**A0A1D5P6Q6 (TARBP2 subunit of RISC loading complex), Gallus gallus**

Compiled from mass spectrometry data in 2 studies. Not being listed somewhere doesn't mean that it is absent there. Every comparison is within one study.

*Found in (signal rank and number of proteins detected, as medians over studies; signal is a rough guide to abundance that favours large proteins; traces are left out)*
- midbrain	no. 2100 of 5800 (1 study)
- chondrogenic micromass culture	no. 2300 of 5900 (1 study)

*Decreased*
- day 15 vs day 1 of chondrogenic culture, in chondrogenic micromass cultures from chicken embryonic limb bud chondroprogenitor cells: 2.2-fold (n=3)